## CG8963 – CG8963, isoform A, Drosophila melanogaster

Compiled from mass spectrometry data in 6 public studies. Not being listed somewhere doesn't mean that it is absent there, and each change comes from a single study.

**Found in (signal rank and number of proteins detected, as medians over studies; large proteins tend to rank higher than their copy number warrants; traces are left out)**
- whole body — no. 1200 of 3100 (1 study)
- S2R+ cells — no. 2300 of 4200 (1 study)
- head — no. 2800 of 5300 (1 study)

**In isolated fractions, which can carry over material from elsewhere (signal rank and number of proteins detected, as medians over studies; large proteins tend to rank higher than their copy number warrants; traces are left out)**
- embryo, nucleus — no. 920 of 3600 (1 study)
- S2 cells, lipid droplets — no. 1100 of 4100 (1 study)

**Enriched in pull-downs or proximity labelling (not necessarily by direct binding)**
- cytosolic V5-TurboID vs lacZ without TurboID [NeutrAvidin pull-downs of biotinylated proteins from fat body of Drosophila melanogaster larvae 6 h after wing imaginal disc ablation]: 9.1x (n=3)
- cytosolic V5-TurboID vs lacZ without TurboID [NeutrAvidin pull-downs of biotinylated proteins from fat body of Drosophila melanogaster larvae 0 h after wing imaginal disc ablation]: 13x (n=3)
- cytosolic V5-TurboID vs lacZ without TurboID [NeutrAvidin pull-downs of biotinylated proteins from fat body of non-ablated Drosophila melanogaster larvae, sampled at the 0 h time point]: 23x (n=3)